Zea mays Dirigent protein (A0A804PTG0)

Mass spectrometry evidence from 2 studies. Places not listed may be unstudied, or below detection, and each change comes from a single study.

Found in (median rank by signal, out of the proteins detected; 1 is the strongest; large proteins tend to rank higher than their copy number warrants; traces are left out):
leaf | rank 550 of 1500 (1 study)

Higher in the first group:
PEG osmotic stress vs control in tolerant line [leaves of popcorn maize seedlings of the osmotic-tolerant inbred line 1824-2]: 1.6× (n=3)

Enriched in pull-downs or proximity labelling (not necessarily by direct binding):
BAM1D-TurboID pull-down vs LTI6A-TurboID control pull-down [streptavidin pull-downs from shoot apices of maize plants treated with biotin]: 4.1× (n=3)
BAM1D-TurboID pull-down vs non-transgenic pull-down [streptavidin pull-downs from shoot apices of maize plants treated with biotin vs streptavidin pull-downs from shoot apices of maize non-transgenic plants treated with biotin]: 8.3× (n=3)